**Kinesin-like protein KIF15 (KIF15), Homo sapiens (entries 1 to 259 of 519)**

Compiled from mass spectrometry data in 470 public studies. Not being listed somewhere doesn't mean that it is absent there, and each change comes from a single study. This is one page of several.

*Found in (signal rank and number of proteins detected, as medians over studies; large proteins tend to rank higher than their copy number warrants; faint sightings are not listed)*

- OCI-Ly1 cells; rank 320 of 7900 (1 study)
- NALM-6 cells; rank 470 of 8100 (1 study)
- LM2 cells; rank 540 of 7400 (1 study)
- MOLT-4 cells; rank 540 of 5600 (2 studies, 300 to 780)
- 1321N1 cells; rank 780 of 11000 (1 study)
- embryoid bodies; rank 650 of 7200 (1 study)
- appendix; rank 360 of 2000 (1 study)
- RC-K8 cells; rank 780 of 7800 (1 study)
- KBM-7 cells; rank 780 of 7500 (1 study)
- fibroblasts (Homo sapiens with Murine respirovirus); rank 820 of 7300 (1 study)
- U1 cells (Homo sapiens with Human immunodeficiency virus 1); rank 790 of 6400 (1 study)
- JJN-3 cells; rank 910 of 8400 (1 study)
- renal proximal tubular epithelial cells (Homo sapiens with BK polyomavirus); rank 980 of 7500 (1 study)
- right atrial appendage; rank 710 of 3900 (1 study)
- T-ALL cells; rank 1000 of 7500 (1 study)
- renal proximal tubular epithelial cells; rank 1100 of 7500 (1 study)
- cervical squamous cell carcinoma cells; rank 990 of 6300 (1 study)
- 1BR3-hTERT cells; rank 1100 of 7400 (1 study)
- HaCaT cells (Homo sapiens with Human alphaherpesvirus 1); rank 970 of 5800 (1 study)
- giant cell tumor of bone cells; rank 1100 of 7000 (1 study)
- TEX cells; rank 1100 of 6800 (1 study)
- U937 cells; rank 1000 of 5800 (5 studies, 490 to 1600)
- foreskin fibroblasts; rank 1200 of 7200 (1 study)
- bone marrow mesenchymal stem cells; rank 1200 of 7100 (1 study)
- SNU-C5 cells (Homo sapiens with Escherichia coli); rank 1300 of 9100 (1 study)
- stem cell-derived cerebral organoids; rank 1100 of 5600 (1 study)
- urothelial cells; rank 1300 of 7500 (1 study)
- SNU-C5 cells; rank 1400 of 8000 (1 study)
- K029A cells; rank 1200 of 6600 (1 study)
- HFFF-TERT fibroblasts (Homo sapiens with Vaccinia virus); rank 1300 of 6900 (2 studies, 840 to 1700)
- LS180 cells; rank 1600 of 11000 (1 study)
- urothelial cells (Homo sapiens with BK polyomavirus); rank 1300 of 7500 (1 study)
- A549-ACE2 cells (Homo sapiens with Severe acute respiratory syndrome coronavirus 2); rank 1200 of 6300 (1 study)
- osteosarcoma cells; rank 1300 of 7100 (1 study)
- Hs 578T cells; rank 1200 of 5500 (1 study)
- NCI-H1568 cells; rank 1300 of 7200 (1 study)
- AML cells; rank 1200 of 6000 (3 studies, 530 to 3000)
- A549-ACE2 cells; rank 1300 of 6300 (1 study)
- HFFF-TERT fibroblasts; rank 1300 of 6900 (2 studies, 830 to 1900)
- ovarian clear cell carcinoma cells; rank 1300 of 6100 (1 study)
- trophectoderm-like cells; rank 1600 of 8600 (1 study)
- SK-MEL-28 cells; rank 1900 of 11000 (1 study)
- T2 cells; rank 1300 of 4700 (1 study)
- cultured breast cell line; rank 1600 of 6900 (1 study)
- bone marrow reticulocytes; rank 800 of 1700 (1 study)
- cancer cell lines; rank 1600 of 6900 (2 studies, 920 to 2300)
- TIG-3 cells; rank 1600 of 6700 (1 study)
- colon; rank 1400 of 4600 (2 studies, 430 to 2300)
- A549 cells (Homo sapiens with Simian adenovirus Y25 with Severe acute respiratory syndrome coronavirus 2); rank 1600 of 6400 (1 study)
- LS1034 cells; rank 1800 of 7900 (1 study)
- osteoblasts; rank 1800 of 7100 (1 study)
- MAST109 cells; rank 2000 of 8700 (1 study)
- GP2d cells; rank 1700 of 6200 (1 study)
- PL-21 cells; rank 1600 of 5700 (1 study)
- KG-1 cells; rank 1700 of 6000 (1 study)
- pelvis bone marrow; rank 1600 of 5500 (1 study)
- PEER cells; rank 1300 of 3400 (1 study)
- OCI cells; rank 1200 of 2900 (1 study)
- prostate; rank 1100 of 2500 (1 study)
- SEM cells; rank 2000 of 8100 (1 study)
- OCI-AML5 cells; rank 1800 of 5900 (1 study)
- ALL-SIL cells; rank 1300 of 3300 (1 study)
- SIG-M5 cells; rank 1800 of 5800 (1 study)
- OVCAR-8 cells; rank 1800 of 6300 (2 studies, 750 to 2900)
- OCI-AML2 cells; rank 1800 of 6100 (1 study)
- lymphoma cell lines; rank 2300 of 9100 (1 study)
- HT-1080 cells; rank 2200 of 8500 (2 studies, 2100 to 2300)
- NT2-D1 cells; rank 1700 of 4800 (1 study)
- MEL202 R625G-DEG cells; rank 2100 of 7900 (1 study)
- Mast97 cells; rank 2300 of 8700 (1 study)
- THP-1 cells; rank 1900 of 6100 (9 studies, middle half 1400 to 2600)
- NCI-H929 cells; rank 2300 of 8500 (1 study)
- Ishikawa cells; rank 2100 of 6800 (1 study)
- CCRF-CEM cells; rank 1500 of 3600 (1 study)
- SW1990 cells; rank 2100 of 7000 (1 study)
- MDA-MB-231 cells; rank 2000 of 6200 (17 studies, middle half 1600 to 3000)
- Jurkat cells; rank 2000 of 6200 (17 studies, middle half 1400 to 2700)
- NCI-H292 cells; rank 2000 of 6000 (1 study)
- RS4;11 cells; rank 2000 of 5800 (1 study)
- SD-1 cells; rank 2000 of 5700 (1 study)
- HCCLM3 cells; rank 2000 of 5800 (1 study)
- U2OS cells; rank 2100 of 6700 (12 studies, middle half 1800 to 2700)
- Huh7 cells (Homo sapiens with MERS coronavirus); rank 2100 of 6900 (1 study)
- MM6 cells; rank 2000 of 5900 (1 study)
- KG-1a cells; rank 2000 of 6000 (1 study)
- Calu-3 cells; rank 2200 of 7400 (1 study)
- OCI-AML3 cells; rank 1900 of 5100 (2 studies, 1800 to 1900)
- HUVEC-CS cells; rank 2000 of 5900 (1 study)
- ML-2 cells; rank 2000 of 5800 (1 study)
- SKM-1 cells; rank 2000 of 6000 (1 study)
- Kasumi-1 cells; rank 1900 of 5000 (2 studies, 1500 to 2300)
- HCT-15 cells; rank 1900 of 5400 (1 study)
- teratoma; rank 1500 of 3400 (1 study)
- PLB-985 cells; rank 2100 of 5900 (1 study)
- D283 Med cells; rank 2600 of 9600 (1 study)
- K562 cells; rank 2200 of 6900 (19 studies, middle half 1500 to 3300)
- NB4 cells; rank 2100 of 6000 (1 study)
- EOL-1 cells; rank 2100 of 5900 (1 study)
- vertebra bone marrow; rank 2000 of 5400 (1 study)
- KARPAS-45 cells; rank 1600 of 3400 (1 study)
- T24 cells; rank 2400 of 7700 (2 studies, 1200 to 3600)
- fibroblasts; rank 2400 of 7500 (2 studies, 850 to 4000)
- MM.1S cells; rank 2300 of 6400 (4 studies, 570 to 4800)
- MOLT-16 cells; rank 1700 of 3400 (1 study)
- naive pluripotent stem cells; rank 1900 of 4300 (1 study)
- HMC3 cells; rank 2600 of 8200 (1 study)
- tear fluid; rank 1200 of 1800 (1 study)
- Mono-Mac-6 cells; rank 2200 of 6000 (1 study)
- Calu-3 cells (Homo sapiens with Severe acute respiratory syndrome coronavirus 2); rank 2500 of 7400 (2 studies, 2300 to 2600)
- SKOV3-IP1 cells; rank 2300 of 6300 (1 study)
- peripheral blood leukemia cells; rank 2200 of 5500 (1 study)
- OECM-1 cells; rank 2400 of 6700 (1 study)
- Patu-T cells; rank 1500 of 2800 (1 study)
- A1847 cells; rank 1900 of 4400 (1 study)
- embryonic stem cells; rank 2600 of 8100 (4 studies, 630 to 4500)
- AMO-1 cells; rank 1500 of 2600 (1 study)
- cancer-associated fibroblasts; rank 2400 of 6700 (2 studies, 1900 to 2900)
- CHME3 cells; rank 1800 of 3800 (1 study)
- MDA-MB-468 cells; rank 2800 of 8800 (2 studies, 2500 to 3100)
- iPSC-derived astrocytes (Homo sapiens with JC polyomavirus); rank 2600 of 7600 (1 study)
- HL-60 cells; rank 2300 of 5700 (3 studies, 980 to 3200)
- Panc 10.05 cells; rank 2200 of 5500 (1 study)
- peripheral blood AML blasts; rank 2200 of 5500 (1 study)
- Huh7 cells; rank 2700 of 8200 (5 studies, 1600 to 4200)
- SNU-423 cells; rank 2500 of 6600 (1 study)
- SUP-T1 cells; rank 1700 of 3100 (1 study)
- hTERT RPE-1 cells; rank 2700 of 7800 (2 studies, 2500 to 2900)
- frontal lobe; rank 1700 of 3000 (1 study)
- A549-hACE2 cells (Homo sapiens with Severe acute respiratory syndrome coronavirus 2); rank 2500 of 6700 (1 study)
- SaOS-2 cells; rank 2600 of 7000 (1 study)
- luminal progenitor cells; rank 2400 of 5800 (1 study)
- hematopoietic stem cells; rank 1800 of 3500 (1 study)
- P12-ICHIKAWA cells; rank 1800 of 3300 (1 study)
- Huh7 cells (Homo sapiens with Severe acute respiratory syndrome coronavirus 2); rank 2800 of 7600 (1 study)
- BT-20 cells; rank 2900 of 8100 (1 study)
- 293T cells (Homo sapiens with Severe acute respiratory syndrome coronavirus 2); rank 2800 of 7600 (1 study)
- MRC-5 cells; rank 1900 of 3500 (1 study)
- 293T cells; rank 2800 of 7600 (1 study)
- SW480 cells; rank 2800 of 7400 (6 studies, 2300 to 5400)
- iPSC-derived astrocytes; rank 2700 of 6900 (2 studies, 630 to 4700)
- pelvis; rank 2400 of 5400 (1 study)
- MIA PaCa-2 cells; rank 2700 of 6900 (4 studies, 1300 to 5700)
- low-density neutrophils; rank 1900 of 3200 (1 study)
- A549-hACE2 cells; rank 2700 of 6700 (1 study)
- HLE-B3 cells; rank 2200 of 4600 (1 study)
- HPAC cells; rank 2600 of 6100 (1 study)
- MOLM-13 cells; rank 2500 of 5800 (3 studies, 2100 to 3300)
- HCT116 cells; rank 2700 of 6700 (15 studies, middle half 1600 to 3800)
- SET-2 cells; rank 2600 of 5900 (1 study)
- hESC-derived organoids; rank 2800 of 7200 (1 study)
- heart left ventricle; rank 1700 of 2500 (1 study)
- MCF-7 cells; rank 2900 of 7400 (12 studies, middle half 1700 to 4800)
- Caco-2 cells; rank 2800 of 6800 (3 studies, 400 to 4100)
- HEL92.1.7 cells; rank 2600 of 5800 (1 study)
- LX-2 cells; rank 3000 of 7300 (2 studies, 2500 to 3400)
- A2780 cells; rank 3000 of 7600 (2 studies, 1200 to 4800)
- induced pluripotent stem cells; rank 3100 of 7800 (12 studies, middle half 1900 to 4100)
- THP-1 cells (Homo sapiens with Semliki Forest virus); rank 2400 of 4900 (1 study)
- iPSC-derived neurons; rank 2800 of 6300 (2 studies, 2600 to 3000)
- dermal microvascular endothelial cells; rank 2900 of 6700 (2 studies, 2700 to 3000)
- SK-MEL-239 cells; rank 2400 of 4700 (1 study)
- MD55A3 cells; rank 3100 of 7700 (1 study)
- HSB-2 cells; rank 2000 of 3300 (1 study)
- BT-549 cells; rank 2900 of 7000 (3 studies, 990 to 3000)
- PANC-1 cells; rank 3000 of 7200 (4 studies, 2000 to 5200)
- T47D cells; rank 2700 of 5800 (2 studies, 2600 to 2700)
- neural stem cells; rank 3200 of 8400 (2 studies, 2500 to 4000)
- HPB-ALL cells; rank 2000 of 3200 (1 study)
- BLM cells; rank 3200 of 7700 (1 study)
- H9 embryonic stem cells; rank 2400 of 4600 (1 study)
- SH-SY5Y cells; rank 3300 of 8400 (9 studies, middle half 2900 to 3600)
- SK-MEL-147 cells; rank 3200 of 8000 (1 study)
- SUM159PT cells; rank 3000 of 6800 (2 studies, 1900 to 4000)
- vertebra; rank 2800 of 5700 (1 study)
- CD8+ CAR-T cells; rank 2900 of 6400 (1 study)
- low-grade serous ovarian cancer cells; rank 2100 of 3400 (1 study)
- Ramos cells; rank 3000 of 6600 (3 studies, 2700 to 3800)
- KM12L4a cells; rank 2800 of 5600 (1 study)
- A375 cells; rank 2900 of 6100 (7 studies, 1200 to 4100)
- mesangial cells; rank 3100 of 6800 (1 study)
- RPTEC/TERT1 cells; rank 2400 of 4000 (1 study)
- mammary epithelial and breast cancer cell lines; rank 2500 of 4300 (1 study)
- 22Rv1 cells; rank 2900 of 6000 (3 studies, 1500 to 3600)
- prostate cancer cells; rank 3700 of 9600 (1 study)
- NCI-H2030 cells; rank 3400 of 7900 (1 study)
- LOUCY cells; rank 2300 of 3600 (1 study)
- AC16 cells; rank 3000 of 6500 (2 studies, 2500 to 3600)
- HAP1 cells; rank 3200 of 7100 (9 studies, middle half 1900 to 4000)
- HepG2 cells; rank 3300 of 7400 (10 studies, middle half 2700 to 4400)
- WM239A cells; rank 3200 of 7200 (1 study)
- A549 cells (Homo sapiens with Influenza A virus); rank 3600 of 8800 (2 studies, 3200 to 4000)
- SiHa cells (Homo sapiens with Human papillomavirus type 16); rank 2400 of 3900 (1 study)
- pluripotent stem cells; rank 2900 of 5600 (1 study)
- OV81.2 cells; rank 3300 of 7200 (1 study)
- skull bone marrow; rank 2500 of 4300 (1 study)
- Flp-In 293 cells; rank 3400 of 7700 (1 study)
- A673 cells; rank 3000 of 5900 (2 studies, 2900 to 3000)
- induced neurons; rank 3400 of 7800 (2 studies, 2700 to 4200)
- MCF7 and T47D cells; rank 3300 of 7400 (1 study)
- skull; rank 2800 of 5100 (1 study)
- HFF-1 cells; rank 2500 of 4000 (1 study)
- iPSC-derived midbrain progenitor cells; rank 3200 of 6700 (1 study)
- KCNR cells; rank 3700 of 8700 (1 study)
- THP-1 macrophages; rank 2900 of 5500 (3 studies, 2600 to 4200)
- EA.hy926 cells; rank 3500 of 7900 (2 studies, 2400 to 4600)
- Caco-2 cells (Homo sapiens with Severe acute respiratory syndrome coronavirus 2); rank 3100 of 6100 (2 studies, 2100 to 4200)
- melanoma cells; rank 3400 of 7400 (1 study)
- HK-2 cells (Homo sapiens with Severe acute respiratory syndrome coronavirus 2); rank 2600 of 4300 (1 study)
- HEK293 cells; rank 3400 of 7400 (18 studies, middle half 2500 to 4800)
- U251 cells; rank 3300 of 6600 (2 studies, 2900 to 3700)
- U-87 MG cells; rank 3600 of 7900 (2 studies, 3300 to 3800)
- RKO cells; rank 3200 of 6500 (6 studies, 650 to 4000)
- KMS-34 cells; rank 2800 of 4700 (1 study)
- NCI-H1975 cells; rank 3600 of 7900 (1 study)
- lentoid bodies; rank 3800 of 8700 (1 study)
- SW480 and SW620 cells; rank 2500 of 3700 (1 study)
- left ventricle; rank 2500 of 3800 (1 study)
- MFM223 and MDA-MB-231 cells; rank 3400 of 6900 (1 study)
- glioma stem cells; rank 3800 of 8500 (2 studies, 2800 to 4700)
- colon cancer cells; rank 3200 of 6100 (1 study)
- BJ-5ta cells; rank 3300 of 6400 (1 study)
- HEK293T cells (Homo sapiens with Severe acute respiratory syndrome coronavirus 2); rank 3000 of 5200 (1 study)
- A549 cells; rank 3500 of 7100 (16 studies, middle half 3000 to 4400)
- MelJuSo cells; rank 3400 of 6700 (1 study)
- neural progenitor cells; rank 3600 of 7500 (2 studies, 3300 to 3800)
- CD34+ hematopoietic stem/progenitor cells; rank 3500 of 7000 (1 study)
- MDA-MB-231-LM2 cells; rank 3200 of 5600 (1 study)
- Hep3B2.1-7 cells; rank 3400 of 6600 (1 study)
- LPS141 cells; rank 3500 of 6600 (1 study)
- skeletal muscle; rank 3100 of 5100 (1 study)
- UT-7 cells; rank 3300 of 5900 (1 study)
- C-28/I2 cells; rank 2700 of 3800 (1 study)
- HFFF-TERT fibroblasts (Homo sapiens with human cytomegalovirus); rank 3300 of 5800 (1 study)
- JeKo-1 cells; rank 3200 of 5500 (1 study)
- T cells; rank 3100 of 5100 (3 studies, 1800 to 3200)
- iPSC-derived neuronal cells; rank 3900 of 7600 (1 study)
- Flp-In T-REx 293 cells; rank 4000 of 8300 (1 study)
- HFFF2 cells (Homo sapiens with Human betaherpesvirus 5); rank 3700 of 6800 (1 study)
- PSN1 cells; rank 4200 of 8900 (1 study)
- HEK293T cells; rank 3700 of 6700 (22 studies, middle half 2400 to 4300)
- KM12 cells; rank 2900 of 4300 (1 study)
- colorectal cancer organoids; rank 3600 of 6200 (1 study)
- MV4-11 cells; rank 3800 of 7000 (4 studies, 2500 to 4200)
- UM-UC-3 cells; rank 3200 of 5200 (1 study)
- mesenchymal stem cells; rank 3800 of 6900 (2 studies, 3600 to 4000)
- LNCaP AI cells; rank 3700 of 6700 (1 study)
- 2-cell embryo; rank 3600 of 6100 (1 study)
- Ewing sarcoma xenograft tumors (Homo sapiens with Mus musculus); rank 3400 of 5600 (1 study)
- bladder cancer cell lines; rank 3200 of 4900 (1 study)
- DAOY cells; rank 3500 of 5900 (2 studies, 2600 to 4500)
- cultured cancer cells; rank 4200 of 8300 (1 study)
- EGI-1 cells; rank 3500 of 5800 (1 study)
- KM12SM cells; rank 3800 of 6700 (1 study)
- HFFF2 cells; rank 3800 of 6700 (1 study)
- NB1 cells; rank 4300 of 8300 (2 studies, 3600 to 5000)
- pancreatic cancer cells; rank 4000 of 7000 (2 studies, 3300 to 4700)
- KM12C cells; rank 3900 of 6800 (1 study)
- iPSC-derived macrophages; rank 4600 of 9100 (1 study)
- ME-1 cells; rank 3600 of 5800 (1 study)